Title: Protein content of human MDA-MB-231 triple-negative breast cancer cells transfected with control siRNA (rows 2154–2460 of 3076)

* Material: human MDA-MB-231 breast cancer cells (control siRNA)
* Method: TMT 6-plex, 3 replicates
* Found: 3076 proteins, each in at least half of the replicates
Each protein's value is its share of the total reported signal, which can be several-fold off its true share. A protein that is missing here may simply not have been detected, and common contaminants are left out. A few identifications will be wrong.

rank,symbol,protein,abundance (ppm)
2154,CZIB,CXXC motif containing zinc binding protein,43
2155,SPR,Sepiapterin reductase,43
2156,LEMD3,Inner nuclear membrane protein Man1,43
2157,TBC1D2,TBC1 domain family member 2A,43
2158,C8orf33,UPF0488 protein C8orf33,42
2159,AP3M1,AP-3 complex subunit mu-1,42
2160,EMC3,ER membrane protein complex subunit 3,42
2161,HEBP2,Heme-binding protein 2,42
2162,SOWAHC,Ankyrin repeat domain-containing protein SOWAHC,42
2163,DCUN1D1,DCN1-like protein 1,42
2164,NUP58,Nucleoporin p58/p45,42
2165,SCRIB,Protein scribble homolog,42
2166,WASHC2A/WASHC2C,WASH complex subunit 2A,42
2167,AHCTF1,Protein ELYS,42
2168,MRPS5,Small ribosomal subunit protein uS5m,41
2169,ASPSCR1,Tether containing UBX domain for GLUT4,41
2170,OVCA2,Esterase OVCA2,41
2171,NUDCD3,NudC domain-containing protein 3,41
2172,KRI1,Protein KRI1 homolog,41
2173,KPNA1,Importin subunit alpha-5,41
2174,ISCU,Iron-sulfur cluster assembly enzyme ISCU,41
2175,NEK7,Serine/threonine-protein kinase Nek7,41
2176,LUZP1,Leucine zipper protein 1,41
2177,TRMT10A,tRNA methyltransferase 10 homolog A,41
2178,ANKFY1,Rabankyrin-5,41
2179,ANAPC7,Anaphase-promoting complex subunit 7,41
2180,TSR1,Pre-rRNA-processing protein TSR1 homolog,41
2181,MFSD1,Lysosomal dipeptide transporter MFSD1,41
2182,CPT2,"Carnitine O-palmitoyltransferase 2, mitochondrial",41
2183,MICOS10,MICOS complex subunit MIC10,41
2184,TMED1,Transmembrane emp24 domain-containing protein 1,41
2185,DCXR,L-xylulose reductase,41
2186,TSNAX,Translin-associated protein X,41
2187,AAR2,Protein AAR2 homolog,41
2188,PSME4,Proteasome activator complex subunit 4,41
2189,CHMP5,Charged multivesicular body protein 5,40
2190,YIPF3,Protein YIPF3,40
2191,BICD2,Protein bicaudal D homolog 2,40
2192,NCBP2,Nuclear cap-binding protein subunit 2,40
2193,GSK3A,Glycogen synthase kinase-3 alpha,40
2194,MRPS26,Small ribosomal subunit protein mS26,40
2195,SFXN3,Sideroflexin-3,40
2196,GLMN,Glomulin,40
2197,ARFGAP2,ADP-ribosylation factor GTPase-activating protein 2,40
2198,GAMT,Guanidinoacetate N-methyltransferase,40
2199,RAD21,Double-strand-break repair protein rad21 homolog,40
2200,ARHGEF18,Rho guanine nucleotide exchange factor 18,40
2201,COIL,Coilin,40
2202,NCSTN,Nicastrin,40
2203,NDE1,Nuclear distribution protein nudE homolog 1,40
2204,CDC42BPB,Serine/threonine-protein kinase MRCK beta,40
2205,TRAPPC3,Trafficking protein particle complex subunit 3,40
2206,SIPA1L3,Signal-induced proliferation-associated 1-like protein 3,39
2207,MRM3,"rRNA methyltransferase 3, mitochondrial",39
2208,KLC2,Kinesin light chain 2,39
2209,ZW10,Centromere/kinetochore protein zw10 homolog,39
2210,UFL1,E3 UFM1-protein ligase 1,39
2211,CWF19L1,CWF19-like protein 1,39
2212,KCTD3,BTB/POZ domain-containing protein KCTD3,39
2213,PHC2/PHC3,Polyhomeotic-like protein 2,39
2214,NOL7,U3 small nucleolar RNA-associated protein NOL7,39
2215,NES,Nestin,39
2216,ATXN10,Ataxin-10,39
2217,CRKL,Crk-like protein,39
2218,PPP1R12C,Protein phosphatase 1 regulatory subunit 12C,39
2219,CAPZA2,F-actin-capping protein subunit alpha-2,39
2220,SPRYD4,SPRY domain-containing protein 4,39
2221,RFC3,Replication factor C subunit 3,39
2222,EMC2,ER membrane protein complex subunit 2,38
2223,CCDC93,Coiled-coil domain-containing protein 93,38
2224,AP3S1,AP-3 complex subunit sigma-1,38
2225,SCO2,"Protein SCO2 homolog, mitochondrial",38
2226,IL18,Interleukin-18,38
2227,HIBADH,"3-hydroxyisobutyrate dehydrogenase, mitochondrial",38
2228,TMEM263,Transmembrane protein 263,38
2229,EIF2D,Eukaryotic translation initiation factor 2D,38
2230,OSTC,Oligosaccharyltransferase complex subunit OSTC,38
2231,PYCR3,Pyrroline-5-carboxylate reductase 3,38
2232,CUL3,Cullin-3,38
2233,NCBP3,Nuclear cap-binding protein subunit 3,38
2234,VPS26A,Vacuolar protein sorting-associated protein 26A,38
2235,UBLCP1,Ubiquitin-like domain-containing CTD phosphatase 1,38
2236,LTV1,Protein LTV1 homolog,38
2237,SPECC1,Cytospin-B,38
2238,NFATC2IP,NFATC2-interacting protein,38
2239,TIMM10,Mitochondrial import inner membrane translocase subunit Tim10,38
2240,NDUFB6,NADH dehydrogenase [ubiquinone] 1 beta subcomplex subunit 6,38
2241,GPN1,GPN-loop GTPase 1,38
2242,HMBS,Porphobilinogen deaminase,38
2243,RPS6KB2/RPS6KB1,Ribosomal protein S6 kinase beta-2,38
2244,NUP54,Nucleoporin p54,37
2245,THOC3,THO complex subunit 3,37
2246,MED12,Mediator of RNA polymerase II transcription subunit 12,37
2247,TBCD,Tubulin-specific chaperone D,37
2248,SVIL,Supervillin,37
2249,WDR82,WD repeat-containing protein 82,37
2250,SH3GLB2,Endophilin-B2,37
2251,SPDL1,Protein Spindly,37
2252,SUPV3L1,"ATP-dependent RNA helicase SUPV3L1, mitochondrial",37
2253,CC2D1A,Coiled-coil and C2 domain-containing protein 1A,37
2254,HSPBP1,Hsp70-binding protein 1,37
2255,NR2F2,COUP transcription factor 2,37
2256,NUCB2,Nucleobindin-2,37
2257,DNAJC5,DnaJ homolog subfamily C member 5,37
2258,SPAG7,Sperm-associated antigen 7,37
2259,SNX2,Sorting nexin-2,37
2260,EIF2B2,Translation initiation factor eIF2B subunit beta,37
2261,OXCT1,"Succinyl-CoA:3-ketoacid coenzyme A transferase 1, mitochondrial",37
2262,COL4A1/COL4A5,Collagen alpha-1(IV) chain,37
2263,MRPL28,Large ribosomal subunit protein bL28m,36
2264,KDM3B,Lysine-specific demethylase 3B,36
2265,NTMT1,N-terminal Xaa-Pro-Lys N-methyltransferase 1,36
2266,UCHL5,Ubiquitin carboxyl-terminal hydrolase isozyme L5,36
2267,CCDC9B,Coiled-coil domain-containing protein 9B,36
2268,KPNA3,Importin subunit alpha-4,36
2269,CUX1,Protein CASP,36
2270,AFG2A,ATPase family gene 2 protein homolog A,36
2271,UBQLN2,Ubiquilin-2,36
2272,UBE2E2,Ubiquitin-conjugating enzyme E2 E2,36
2273,SEPHS1,"Selenide, water dikinase 1",36
2274,MTA1,Metastasis-associated protein MTA1,36
2275,ADIRF,Adipogenesis regulatory factor,36
2276,ITGAV,Integrin alpha-V,36
2277,PHF3,PHD finger protein 3,35
2278,GNPNAT1,Glucosamine 6-phosphate N-acetyltransferase,35
2279,GALNT7,N-acetylgalactosaminyltransferase 7,35
2280,MRE11,Double-strand break repair protein MRE11,35
2281,QRICH1,Transcriptional regulator QRICH1,35
2282,PLAT,Tissue-type plasminogen activator,35
2283,YLPM1,YLP motif-containing protein 1,35
2284,TMEM214,Transmembrane protein 214,35
2285,FAM136A,Protein FAM136A,35
2286,FHL2,Four and a half LIM domains protein 2,35
2287,PPAN,Suppressor of SWI4 1 homolog,35
2288,PAXX,Protein PAXX,35
2289,MICU1,"Calcium uptake protein 1, mitochondrial",35
2290,VPS36,Vacuolar protein-sorting-associated protein 36,35
2291,MILR1,Allergin-1,35
2292,SERPINB9,Serpin B9,35
2293,PUM3,Pumilio homolog 3,34
2294,WDR45B,WD repeat domain phosphoinositide-interacting protein 3,34
2295,BRIX1,Ribosome biogenesis protein BRX1 homolog,34
2296,FERMT1,Fermitin family homolog 1,34
2297,OAS3,2'-5'-oligoadenylate synthase 3,34
2298,POLE4,DNA polymerase epsilon subunit 4,34
2299,PRKAA1/PRKAA2,5'-AMP-activated protein kinase catalytic subunit alpha-1,34
2300,MARCKSL1,MARCKS-related protein,34
2301,TIA1,Cytotoxic granule associated RNA binding protein TIA1,34
2302,TTI2,TELO2-interacting protein 2,34
2303,CWC22,Pre-mRNA-splicing factor CWC22 homolog,34
2304,MXRA7,Matrix-remodeling-associated protein 7,33
2305,TMEM245,Transmembrane protein 245,33
2306,PCM1,Pericentriolar material 1 protein,33
2307,CTNNB1,Catenin beta-1,33
2308,GET4,Golgi to ER traffic protein 4 homolog,33
2309,BID,BH3-interacting domain death agonist,33
2310,VPS16,Vacuolar protein sorting-associated protein 16 homolog,33
2311,MDN1,Midasin,33
2312,AGPAT1,1-acyl-sn-glycerol-3-phosphate acyltransferase alpha,33
2313,COA7,Cytochrome c oxidase assembly factor 7,33
2314,CIRBP,Cold-inducible RNA-binding protein,33
2315,APP,Amyloid-beta precursor protein,33
2316,PHIP,PH-interacting protein,33
2317,STRN4,Striatin-4,33
2318,TPRKB,EKC/KEOPS complex subunit TPRKB,33
2319,PPP4R1,Serine/threonine-protein phosphatase 4 regulatory subunit 1,33
2320,CDA,Cytidine deaminase,33
2321,GFUS,GDP-L-fucose synthase,33
2322,TRIOBP,TRIO and F-actin-binding protein,33
2323,COG1,Conserved oligomeric Golgi complex subunit 1,33
2324,KYNU,Kynureninase,33
2325,BSDC1,BSD domain-containing protein 1,33
2326,DVL2,Segment polarity protein dishevelled homolog DVL-2,32
2327,SEH1L,Nucleoporin SEH1,32
2328,AURKA,Aurora kinase A,32
2329,ZWILCH,Protein zwilch homolog,32
2330,TBC1D13,TBC1 domain family member 13,32
2331,TOMM22,Mitochondrial import receptor subunit TOM22 homolog,32
2332,UBR2,E3 ubiquitin-protein ligase UBR2,32
2333,CYP1B1,Cytochrome P450 1B1,32
2334,LMO7,LIM domain only protein 7,32
2335,BAG6,Large proline-rich protein BAG6,32
2336,ROCK2,Rho-associated protein kinase 2,32
2337,COA6,Cytochrome c oxidase assembly factor 6 homolog,32
2338,IWS1,Protein IWS1 homolog,32
2339,RARS2,"Probable arginine--tRNA ligase, mitochondrial",32
2340,GOLGA5,Golgin subfamily A member 5,32
2341,ANO10,Anoctamin-10,32
2342,OSBP,Oxysterol-binding protein 1,32
2343,BUD31,Protein BUD31 homolog,32
2344,CAVIN2,Caveolae-associated protein 2,32
2345,PPP1R14B,Protein phosphatase 1 regulatory subunit 14B,32
2346,AKAP1,"A-kinase anchor protein 1, mitochondrial",32
2347,FAF1,FAS-associated factor 1,32
2348,PTBP3,Polypyrimidine tract-binding protein 3,32
2349,STX18,Syntaxin-18,32
2350,SZRD1,SUZ RNA-binding domain-containing,32
2351,DCTN5,Dynactin subunit 5,32
2352,GAPVD1,GTPase-activating protein and VPS9 domain-containing protein 1,32
2353,CLASP2,CLIP-associating protein 2,31
2354,CDC73,Parafibromin,31
2355,NUP35,Nucleoporin NUP35,31
2356,FIS1,Mitochondrial fission 1 protein,31
2357,KIAA1143,Uncharacterized protein KIAA1143,31
2358,HMGN5,High mobility group nucleosome-binding domain-containing protein 5,31
2359,VPS18,Vacuolar protein sorting-associated protein 18 homolog,31
2360,LAMTOR5,Ragulator complex protein LAMTOR5,31
2361,CASC3,Protein CASC3,31
2362,CTSC,Dipeptidyl peptidase 1,31
2363,PCYT1A,Choline-phosphate cytidylyltransferase A,31
2364,PTGES,Prostaglandin E synthase,31
2365,ZPR1,Zinc finger protein ZPR1,31
2366,QPCTL,Glutaminyl-peptide cyclotransferase-like protein,31
2367,GLYR1,Cytokine-like nuclear factor N-PAC,31
2368,CYCS,Cytochrome c,31
2369,TTC4,Tetratricopeptide repeat protein 4,31
2370,OSBPL2,Oxysterol-binding protein-related protein 2,31
2371,COPG2,Coatomer subunit gamma-2,31
2372,STK24,Serine/threonine-protein kinase 24,31
2373,PNO1,RNA-binding protein PNO1,31
2374,WDR44,WD repeat-containing protein 44,30
2375,RAC2,Ras-related C3 botulinum toxin substrate 2,30
2376,PPFIBP1,Liprin-beta-1,30
2377,SYAP1,Synapse-associated protein 1,30
2378,MEMO1,Protein MEMO1,30
2379,PDXK,Pyridoxal kinase,30
2380,EDC3,Enhancer of mRNA-decapping protein 3,30
2381,DIS3L2,DIS3-like exonuclease 2,30
2382,SLC4A7,Sodium bicarbonate cotransporter 3,30
2383,TNPO2,Transportin-2,30
2384,PVR,Poliovirus receptor,30
2385,GRHPR,Glyoxylate reductase/hydroxypyruvate reductase,30
2386,DYNLT1,Dynein light chain Tctex-type 1,30
2387,PCBD1,Pterin-4-alpha-carbinolamine dehydratase,30
2388,ITCH,E3 ubiquitin-protein ligase Itchy homolog,30
2389,YTHDC1,YTH domain-containing protein 1,30
2390,OSBPL10,Oxysterol-binding protein-related protein 10,30
2391,TOLLIP,Toll-interacting protein,30
2392,PTGR2,Prostaglandin reductase 2,30
2393,NBN,Nibrin,30
2394,LSR,Lipolysis-stimulated lipoprotein receptor,30
2395,TTK,Dual specificity protein kinase TTK,30
2396,CIT,Citron Rho-interacting kinase,30
2397,GTF2H1,General transcription factor IIH subunit 1,29
2398,WDR11,WD repeat-containing protein 11,29
2399,RBM22,Pre-mRNA-splicing factor RBM22,29
2400,TAF10,Transcription initiation factor TFIID subunit 10,29
2401,NUP62,Nuclear pore glycoprotein p62,29
2402,POLR2E,"DNA-directed RNA polymerases I, II, and III subunit RPABC1",29
2403,GEMIN8,Gem-associated protein 8,29
2404,SMTN,Smoothelin,29
2405,SAMM50,Sorting and assembly machinery component 50 homolog,29
2406,ATG16L1,Autophagy-related protein 16-1,29
2407,PELO,Protein pelota homolog,29
2408,NAV3,Neuron navigator 3,29
2409,CLDN4/CLDN9/CLDN6/…,Claudin-4,29
2410,PMM2,Phosphomannomutase 2,29
2411,PPP4R2,Serine/threonine-protein phosphatase 4 regulatory subunit 2,29
2412,RNGTT,mRNA-capping enzyme,29
2413,NRP1,Neuropilin-1,29
2414,RRP7A,Ribosomal RNA-processing protein 7 homolog A,29
2415,CHMP7,Charged multivesicular body protein 7,29
2416,CIAO2B,Cytosolic iron-sulfur assembly component 2B,29
2417,PUS1,Pseudouridylate synthase 1 homolog,29
2418,RASAL2,Ras GTPase-activating protein nGAP,29
2419,NELFCD,Negative elongation factor C/D,29
2420,RBM6,RNA-binding protein 6,29
2421,SKIC8,Superkiller complex protein 8,29
2422,CTCF,Transcriptional repressor CTCF,28
2423,PGP,Glycerol-3-phosphate phosphatase,28
2424,TFIP11,Tuftelin-interacting protein 11,28
2425,RPP38,Ribonuclease P protein subunit p38,28
2426,DHX8,ATP-dependent RNA helicase DHX8,28
2427,CCN2,CCN family member 2,28
2428,PPP6C,Serine/threonine-protein phosphatase 6 catalytic subunit,28
2429,PFKL,"ATP-dependent 6-phosphofructokinase, liver type",28
2430,PPP1R9B,Neurabin-2,28
2431,GALNT10,Polypeptide N-acetylgalactosaminyltransferase 10,28
2432,ORMDL3,ORM1-like protein 3,28
2433,MAPKAPK3,MAP kinase-activated protein kinase 3,28
2434,PIP4K2A,Phosphatidylinositol 5-phosphate 4-kinase type-2 alpha,28
2435,ECHDC1,Ethylmalonyl-CoA decarboxylase,28
2436,SRXN1,Sulfiredoxin-1,28
2437,ENAH,Protein enabled homolog,28
2438,KDSR,3-ketodihydrosphingosine reductase,28
2439,NELFB,Negative elongation factor B,28
2440,MMP14,Matrix metalloproteinase-14,28
2441,WBP2,WW domain-binding protein 2,28
2442,ARAP1,"Arf-GAP with Rho-GAP domain, ANK repeat and PH domain-containing protein 1",28
2443,EED,Polycomb protein EED,28
2444,TIMM23/TIMM23B,Mitochondrial import inner membrane translocase subunit Tim23,28
2445,MTCH1,Mitochondrial carrier homolog 1,28
2446,RBL1,Retinoblastoma-like protein 1,28
2447,RMDN1,Regulator of microtubule dynamics protein 1,28
2448,ZFYVE1,Zinc finger FYVE domain-containing protein 1,28
2449,CAMK1D,Calcium/calmodulin-dependent protein kinase type 1D,28
2450,MICALL1,MICAL-like protein 1,28
2451,PDXDC1/PDXDC2P,Pyridoxal-dependent decarboxylase domain-containing protein 1,28
2452,FAM98B,Protein FAM98B,27
2453,DDX50,ATP-dependent RNA helicase DDX50,27
2454,POLR1B,DNA-directed RNA polymerase I subunit RPA2,27
2455,PRP4K,Serine/threonine-protein kinase PRP4 homolog,27
2456,FN1,Fibronectin,27
2457,PDP1,"[Pyruvate dehydrogenase [acetyl-transferring]]-phosphatase 1, mitochondrial",27
2458,DDI2,Protein DDI1 homolog 2,27
2459,VPS51,Vacuolar protein sorting-associated protein 51 homolog,27
2460,FYCO1,FYVE and coiled-coil domain-containing protein 1,27